Title: Macaca fascicularis GNB4 (G protein subunit beta 4)

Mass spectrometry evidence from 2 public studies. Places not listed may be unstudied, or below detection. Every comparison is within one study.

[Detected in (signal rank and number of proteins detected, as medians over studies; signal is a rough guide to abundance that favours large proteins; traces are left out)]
  spinal cord — rank 1000 of 5200 (1 study)
  cerebral cortex — rank 1600 of 5300 (1 study)

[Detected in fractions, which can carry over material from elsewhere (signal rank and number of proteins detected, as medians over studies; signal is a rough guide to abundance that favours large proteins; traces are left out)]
  cerebral cortex, synaptosomes — rank 340 of 7900 (1 study)